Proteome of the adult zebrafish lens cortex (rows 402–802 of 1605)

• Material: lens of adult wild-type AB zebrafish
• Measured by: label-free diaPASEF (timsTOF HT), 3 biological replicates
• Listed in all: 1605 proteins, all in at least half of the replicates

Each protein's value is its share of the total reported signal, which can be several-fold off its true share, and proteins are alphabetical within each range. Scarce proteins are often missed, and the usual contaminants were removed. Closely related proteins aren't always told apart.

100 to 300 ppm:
gene	name
acp1	Low molecular weight phosphotyrosine protein phosphatase
actr1b	Actin related protein 1, centractin
anxa11b	Annexin
arpc2	Arp2/3 complex 34 kDa subunit
atp1a1a.1	Sodium/potassium-transporting ATPase subunit alpha
cct6a	T-complex protein 1 subunit zeta
cct8	T-complex protein 1 subunit theta
crip1	Cysteine-rich protein 1
ddah1	N(G),N(G)-dimethylarginine dimethylaminohydrolase 1
eif2s1b	Eukaryotic translation initiation factor 2 subunit 1
eif3c	Eukaryotic translation initiation factor 3 subunit C
eif4a1b	Eukaryotic initiation factor 4A-I
gja3	Gap junction protein
gnb1	Guanine nucleotide-binding protein G(I)/G(S)/G(T) subunit beta-1
hint1	Adenosine 5'-monophosphoramidase HINT1
krt8	Keratin, type II cytoskeletal 8
LOC100332851	Beta-galactosidase-1-like protein 2 isoform X1
nploc4	NPL4 homolog, ubiquitin recognition factor
psat1	Phosphoserine aminotransferase
psmd12	26S proteasome non-ATPase regulatory subunit 12
psmd13	26S proteasome non-ATPase regulatory subunit 13
rab14	Ras-related protein Rab-14
rida	Reactive intermediate imine deaminase A homolog
spon1b	Spondin-1
wu:fi46h04	Band 4.1-like protein 2
zgc:153704	Lipocalin-like precursor

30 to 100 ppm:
gene	name
aadac	Neutral cholesterol ester hydrolase 1
abtb2b	Ankyrin repeat and BTB (POZ) domain-containing 2b
acaca	acetyl-CoA carboxylase
acat2	acetyl-CoA C-acetyltransferase
aclya	ATP-citrate synthase
actr2b	Actin-related protein 2-B
actr3	Actin-related protein 3
actr3b	Actin-related protein 3B isoform X1
add1	Alpha-adducin isoform X1
add3a	Adducin 3 (gamma) a
adprh	ADP-ribosylarginine hydrolase
adsl	Adenylosuccinate lyase
agla	Glycogen debranching enzyme
ahcy	Adenosylhomocysteinase
ahcyl2b	Adenosylhomocysteinase
ahnak	AHNAK nucleoprotein
ahsa1b	AHA1, activator of heat shock protein ATPase homolog 1, like
akr1a1b	Aldo-keto reductase family 1 member A1-B
akr1b1.2	Aldo-keto reductase family 1 member B1
akr7a3	Aflatoxin B1 aldehyde reductase member 2
aldh16a1	Aldehyde dehydrogenase 16 family, member A1
aldh2.1	Aldehyde dehydrogenase, mitochondrial
aldh7a1	aldehyde dehydrogenase (NAD(+))
ank2b	Ankyrin-2 isoform X1
anp32b	Acidic leucine-rich nuclear phosphoprotein 32 family member
ap2a1	AP-2 complex subunit alpha
ap2m1a/ap2m1b	AP-2 complex subunit mu-A
aprt	Adenine phosphoribosyltransferase
arf4a	ADP-ribosylation factor
arhgap12b	Rho GTPase-activating protein 12 isoform X1
arhgdia	Rho GDP-dissociation inhibitor 1
arpc1a	Actin-related protein 2/3 complex subunit
arpc3	Actin-related protein 2/3 complex subunit 3
arpc5la	Actin-related protein 2/3 complex subunit 5
asph	Aspartate beta-hydroxylase isoform X1
atp5f1b	ATP synthase subunit beta
atp5fa1	ATP synthase subunit alpha
atp6v1aa	H(+)-transporting two-sector ATPase
atp6v1b2	Vacuolar proton pump subunit B
atp6v1e1a	ATPase H+-transporting V1 subunit E1a
atp6v1g1	V-type proton ATPase subunit G
blmh	Bleomycin hydrolase
btf3l4	Transcription factor BTF3 homolog 4
ca8	Ca8 protein
cab39l	Calcium-binding protein 39-like
cab39l1	Cab39 protein
cadm1a	Cell adhesion molecule 1 precursor
calub	Calumenin-B
canx	Calnexin
cap1	Adenylyl cyclase-associated protein
capn1	Calpain-1 catalytic subunit
capn2a	Calpain-2 catalytic subunit
capza1b	F-actin-capping protein subunit alpha
capzb	F-actin-capping protein subunit beta
carhsp1	Calcium-regulated heat-stable protein 1
casp7	Caspase 7, apoptosis-related cysteine peptidase
cast	Calpastatin
cavin2b	Caveolae-associated protein 2b
cbr1	carbonyl reductase (NADPH)
ccdc124	Coiled-coil domain-containing protein 124
cct2	T-complex protein 1 subunit beta
cct3	T-complex protein 1 subunit gamma
cct5	T-complex protein 1 subunit epsilon
cct7	T-complex protein 1 subunit eta
cdc37	Hsp90 co-chaperone Cdc37
cdh2	Cadherin-2
cdk5	Cell division protein kinase 5
celf1	CUGBP Elav-like family member 1
ck2a1	Casein kinase II alpha 1 subunit isoform X1
clic1	Chloride intracellular channel protein
cltca	Clathrin heavy chain
cltcb	Clathrin heavy chain
cmpk	UMP-CMP kinase
cmtm7	CKLF-like MARVEL transmembrane domain-containing 7
cnbpb	CCHC-type zinc finger nucleic acid binding protein
cndp2	Cytosolic non-specific dipeptidase
cnn3a	Calponin
col28a1b	Collagen type XXVIII alpha 1 b
crlf3	Cytokine receptor-like factor 3
crygm2d12	Crystallin, gamma M2d12
crygm2d13	Crystallin, gamma M2d13
cryl1	L-gulonate 3-dehydrogenase
cryz	Crystallin, zeta (quinone reductase)
cs	Citrate synthase, mitochondrial
cse1l	Exportin-2
csnk2a4	non-specific serine/threonine protein kinase
csnk2b	Casein kinase II subunit beta
Ctnna2	Catenin alpha-2
ctnnb1	Catenin beta-1
cul3a	Cullin 3a
cyfip2	Cytoplasmic FMR1-interacting protein
czib	CXXC motif containing zinc binding protein
dbn1	Drebrin isoform X1
dbnlb	Drebrin-like b
dclk2a	non-specific serine/threonine protein kinase
dctn1a	Dynactin subunit 1
dctn2	Dynactin subunit 2
ddi2	Protein DDI1 homolog 2
dhdh.1	Trans-1,2-dihydrobenzene-1,2-diol dehydrogenase
DKEY-238C7.11	ADP-ribosylation factor
dnaja2a	DnaJ (Hsp40) homolog, subfamily A, member 2
dnm2a	dynamin GTPase
dnpep	Aspartyl aminopeptidase
dock7	Dedicator of cytokinesis protein 7 isoform X1
dpp9	Dipeptidyl peptidase 9
dspa	Desmoplakin-A
dync1li1	Dynein light intermediate chain
eif1axb	Eukaryotic translation initiation factor 4C
eif2a	Eukaryotic translation initiation factor 2A
eif2s2	Eukaryotic translation initiation factor 2 subunit 2
eif3ba	Eukaryotic translation initiation factor 3 subunit B
eif3eb	Eukaryotic translation initiation factor 3 subunit E-B
eif3g	Eukaryotic translation initiation factor 3 subunit G
eif3i	Eukaryotic translation initiation factor 3 subunit I
eif3m	Eukaryotic translation initiation factor 3 subunit M
eif4a1a	RNA helicase
eif4a3	Eukaryotic initiation factor 4A-III
eif4ba	Eukaryotic translation initiation factor 4B
eif4e1c	Eukaryotic translation initiation factor 4E family member 1c
eif4h	Eukaryotic translation initiation factor 4H
eif5	Eukaryotic translation initiation factor 5
eif5b	Eukaryotic translation initiation factor 5B
eloca	Elongin-C
enc2	Kelch-like protein 25 isoform X1
engase	Cytosolic endo-beta-N-acetylglucosaminidase
eno3	Beta-enolase
ephb2b	receptor protein-tyrosine kinase
ephx1	Epoxide hydrolase
esd	S-formylglutathione hydrolase
esyt1b	Extended synaptotagmin-1 isoform X1
etf1b	Eukaryotic peptide chain release factor subunit 1
etnk2	ethanolamine kinase
fabp3	Fatty acid-binding protein, heart
faf1	FAS-associated factor 1
fam120c	Constitutive coactivator of PPAR-gamma-like protein 2
fam234a	Family with sequence similarity 234 member A
fam49a	CYFIP-related Rac1 interactor A
farsa	Phenylalanine--tRNA ligase alpha subunit
farsb	phenylalanine--tRNA ligase
fasn	Fatty acid synthase
fdps	Farnesyl pyrophosphate synthase
fkbp2	peptidylprolyl isomerase
fkbp4	peptidylprolyl isomerase
fn3krp	protein-ribulosamine 3-kinase
fscn1a	Fascin
g3bp1	Ras GTPase-activating protein-binding protein 1 isoform X1
ganabb	Glucosidase, alpha
gars1	Glycine--tRNA ligase
gba2	Non-lysosomal glucosylceramidase
gdpd3a	Glycerophosphodiester phosphodiesterase domain containing 1 like
get3	ATPase GET3
gipc2	GAIP c-terminus interacting protein 2
gja8b	Gap junction protein
gmfb	Glia maturation factor
gmpr2	GMP reductase
gmps	GMP synthase (glutamine-hydrolyzing)
gna11b	Guanine nucleotide-binding protein subunit alpha
gnl1	Guanine nucleotide-binding protein-like 1
gnpda2	Glucosamine-6-phosphate isomerase
grb2b	Growth factor receptor-bound protein 2
gspt1l	Eukaryotic peptide chain release factor GTP-binding subunit
gsr	Glutathione reductase
gstm.2	glutathione transferase
gyg1a	glycogenin glucosyltransferase
gyg1b	glycogenin glucosyltransferase
h1-0	H1.0 linker histone
hagh	Hydroxyacylglutathione hydrolase, mitochondrial
hexb	Beta-hexosaminidase
hmox2b	heme oxygenase (biliverdin-producing)
hnrnpaba	Heterogeneous nuclear ribonucleoprotein A/B
hnrnpd	Heterogeneous nuclear ribonucleoprotein D0
hnrpkl	Heterogeneous nuclear ribonucleoprotein K
hprt1	Hypoxanthine phosphoribosyltransferase
hsp70.1	Heat shock 70 kDa protein isoform X1
hsp90a.1	Heat shock protein HSP 90-alpha 1
hspa12a	Heat shock 70 kDa protein 12A isoform X1
hspa4a	Heat shock protein 4, like
huwe1	HECT-type E3 ubiquitin transferase
ilf3	Interleukin enhancer-binding factor 3 homolog
impa2	Inositol-1-monophosphatase
ipo4	Importin-4
ivns1abpa	Influenza virus NS1A-binding protein homolog A
khdrbs1a	KH domain containing, RNA binding, signal transduction associated 1
kif1aa	Kinesin-like protein KIF1A isoform X1
kif5ba	Kinesin-like protein
kpna3	Importin subunit alpha
kpnb3	Importin-5 isoform X1
kras	small monomeric GTPase
kyat3	Kynurenine--oxoglutarate transaminase 3
lgals3b	Galectin
lhpp	Phospholysine phosphohistidine inorganic pyrophosphate phosphatase
lmnb2	Lamin-B2
LOC100536182	E3 ubiquitin/ISG15 ligase TRIM25-like
lrrc57	Leucine-rich repeat-containing protein 57
lypla2	palmitoyl-protein hydrolase
lzic	Protein LZIC
mapk3	Mitogen-activated protein kinase
marcksl1b	MARCKS-related protein 1-B
mcts1	Malignant T-cell-amplified sequence 1
mdh2	Malate dehydrogenase
mdka	Midkine
memo1	Protein MEMO1
metap1	Methionine aminopeptidase 1
mlec	Malectin
msraa	peptide-methionine (S)-S-oxide reductase
mtap	S-methyl-5'-thioadenosine phosphorylase
mydgf	Myeloid-derived growth factor
myg1	Myg1 exonuclease
myh9b	Myosin-9
myl12.2	Myosin, light chain 12, genome duplicate 2
myl9b	Myosin, light chain 9b, regulatory
naa10	N-terminal amino-acid N(alpha)-acetyltransferase NatA
nampt1	Nicotinamide phosphoribosyltransferase
nars1	Asparagine--tRNA ligase, cytoplasmic
naxe	NAD(P)H-hydrate epimerase
nit2	Omega-amidase NIT2
nmt1a	Glycylpeptide N-tetradecanoyltransferase
npepl1	Aminopeptidase-like 1
nras	GTPase NRas
nrd1a	Nardilysin
nudt5	ADP-sugar pyrophosphatase
ola1	Obg-like ATPase 1
ostf1	Osteoclast-stimulating factor 1
otub1b	Ubiquitin thioesterase
oxsr1a	Serine/threonine-protein kinase OSR1
oxsr1b	Serine/threonine-protein kinase OSR1
pa2g4b	Proliferation-associated 2G4, b
pabpc1a	Polyadenylate-binding protein 1A
pabpc4	Polyadenylate-binding protein
padi2	protein-arginine deiminase
pafah1b2	1-alkyl-2-acetylglycerophosphocholine esterase
pafah1b3	1-alkyl-2-acetylglycerophosphocholine esterase
palm1a	Paralemmin-1
pcbp2	Pcbp2 protein
pcmt	Protein-L-isoaspartate(D-aspartate) O-methyltransferase
pdia3	Protein disulfide-isomerase
pdlim2	PDZ and LIM domain protein 2
pea15	Astrocytic phosphoprotein PEA-15
pfklb	ATP-dependent 6-phosphofructokinase
pfn2b	Profilin
pgls	6-phosphogluconolactonase
pgm2l1	Glucose 1,6-bisphosphate synthase
phpt1	14 kDa phosphohistidine phosphatase
pin1	Peptidyl-prolyl cis-trans isomerase
pip5kl1	Phosphatidylinositol 4-phosphate 5-kinase-like protein 1 isoform X1
pitpnbl	Phosphatidylinositol transfer protein, beta,-like
pkmb	Pyruvate kinase
plpbp	Pyridoxal phosphate homeostasis protein
pls3	Plastin-3
pnp6	Purine nucleoside phosphorylase
ppp1cb	Serine/threonine-protein phosphatase
ppp2cb	Serine/threonine-protein phosphatase
ppp2r1ba	Protein phosphatase 2, regulatory subunit A, beta a
ppp2r1bb	Protein phosphatase 2 (Formerly 2A), regulatory subunit A, beta isoform
ppp3ccb	Serine/threonine-protein phosphatase
prdx4	thioredoxin-dependent peroxiredoxin
prkacbb	cAMP-dependent protein kinase
prkar1b	Protein kinase, cAMP-dependent, regulatory, type I, beta
prkg1b	cGMP-dependent protein kinase
prpsap1	Phosphoribosyl pyrophosphate synthase-associated protein 1
prpsap2	Phosphoribosyl pyrophosphate synthase-associated protein 2
psma2b	Proteasome subunit alpha type
psmb2	Proteasome subunit beta
psmb7	Proteasome subunit beta
psmc1a	Proteasome (Prosome, macropain) 26S subunit, ATPase, 1b
psmc2	26S proteasome regulatory subunit 7
psmc3	26S protease regulatory subunit 6A isoform X1
psmc4	26S proteasome regulatory subunit 6B
psmc5	26S proteasome regulatory subunit 8
psmc6	26S protease regulatory subunit 10B
psmd1	26S proteasome non-ATPase regulatory subunit 1
psmd11a	26S proteasome non-ATPase regulatory subunit 11A
psmd14	26S proteasome non-ATPase regulatory subunit 14
psmd3	26S proteasome non-ATPase regulatory subunit 3
psmd4a	26S proteasome non-ATPase regulatory subunit 4
psmd5	26S proteasome non-ATPase regulatory subunit 5
psmd6	26S proteasome non-ATPase regulatory subunit 6
psmd7	26S proteasome non-ATPase regulatory subunit 7
psmd8	26S proteasome non-ATPase regulatory subunit 8
pter	N-acetyltaurine hydrolase
ptges3b	Prostaglandin E synthase 3
purab	Purine-rich element-binding protein Ab
purb	Transcriptional regulator protein Pur-beta
pycr3	Pyrroline-5-carboxylate reductase 3
pygmb	Alpha-1,4 glucan phosphorylase
qdpra	Dihydropteridine reductase
qdprb.1	Dihydropteridine reductase
rab10	Ras-related protein Rab-10
rab18b	Ras-related protein Rab-18-B
rab1ba	Ras-related protein Rab-1A
rab4b	Ras-related protein Rab-4B
rab5c	small monomeric GTPase
rab6ba	Ras-related protein Rab-6B isoform X1
rab8a	Ras-related protein Rab-8A
rac1b	Ras-related C3 botulinum toxin substrate 1
rac3b	Rac family small GTPase 3b
rad23aa	UV excision repair protein RAD23
rad23ab	UV excision repair protein RAD23
rars1	Arginine--tRNA ligase, cytoplasmic
rbm24	RNA-binding protein 24
rhoab	Rho-related GTP-binding protein RhoA-B
rnpep	Aminopeptidase B isoform X1
rpe	Ribulose-phosphate 3-epimerase
rpia	ribose-5-phosphate isomerase
rpl15	Ribosomal protein L15
rpl18	Ribosomal protein L18
rpl22l1	Ribosomal protein L22-like 1
rpl3	Large ribosomal subunit protein uL3
rpl35	Large ribosomal subunit protein uL29
rpl36a	Large ribosomal subunit protein eL42
rpl5a	60S ribosomal protein L5
rpn2	Dolichyl-diphosphooligosaccharide--protein glycosyltransferase subunit 2
rps27.1	40S ribosomal protein S27
rpz4	Rapunzel 4
rras2	RAS-related 2
rtcb	RNA-splicing ligase RtcB homolog
rtn3	Reticulon
rtn4a	Reticulon
sar1b	small monomeric GTPase
sars1	Serine--tRNA ligase, cytoplasmic
sephs3	Selenide, water dikinase 3
serpinb1l3	Serpin B6
serpinh1a	Serpin H1
setb	Myeloid leukemia-associated SET translocation protein
sh3bgrl	SH3 domain-binding glutamic acid-rich-like protein
sh3bgrl3	SH3 domain-binding glutamic acid-rich-like protein 3
si:dkey-222f2.1	Keratin, type II cytoskeletal 8 isoform X1
si:dkeyp-50d11.2	Calpain-1 catalytic subunit
sirt2	NAD-dependent protein deacetylase sirtuin-2
slc20a1b	Sodium-dependent phosphate transporter 1-B
slmapa	Sarcolemma-associated protein a
sms	Spermine synthase
smyd5	Protein-lysine N-trimethyltransferase SMYD5
sod2	Superoxide dismutase
sri	Sorcin
srm	Spermidine synthase
stip1	Stress-induced-phosphoprotein 1
sub1b	Activated RNA polymerase II transcriptional coactivator p15
syncripl	Synaptotagmin binding, cytoplasmic RNA interacting protein, like
tatdn1	Deoxyribonuclease TATDN1
tbcb	Tbcb protein
tcaf	TRPM8 channel-associated factor homolog
tdrd7b	Tudor domain-containing protein 7B
tes	Testin
tfg	Protein TFG
tial1	Nucleolysin TIAR isoform X1
tjp1a	Tight junction protein ZO-1 isoform X1
tkfc	Triokinase/FMN cyclase
tnpo2a	Transportin 2 (Importin 3, Karyopherin beta 2b)
tpm3	Tropomyosin 3
tsn	Translin
tsnax	Translin-associated protein X
tspan33b	Tetraspanin
txndc12	Thioredoxin domain-containing protein 12
txnl1	Thioredoxin-like 1
uba5	Ubiquitin-like modifier-activating enzyme 5
ube2kb	E2 ubiquitin-conjugating enzyme
ube2v1	Ubiquitin-conjugating enzyme E2 variant 1
ube3a	Ubiquitin-protein ligase E3A
ube4b	Ubiquitin conjugation factor E4 B isoform X1
ubqln4	Ataxin-1 ubiquitin-like interacting protein
ubxn1	UBX domain-containing protein 1
ufm1	Ubiquitin-fold modifier 1
usp14	Ubiquitin carboxyl-terminal hydrolase
vars1	Valine--tRNA ligase
vcla	Metavinculin
vdac1	Voltage-dependent anion-selective channel protein 1
vdac2	Voltage-dependent anion-selective channel protein 2
vps35	Vacuolar protein sorting-associated protein 35
xirp1	Xin actin-binding repeat-containing protein 1
xpo7	Exportin-7 isoform X1
xpot	Exportin-T
zgc:112285	Uncharacterized protein LOC561476 precursor
zgc:162952	Uncharacterized protein LOC555791 isoform X1
zmp:0000000625	Cadherin-2-like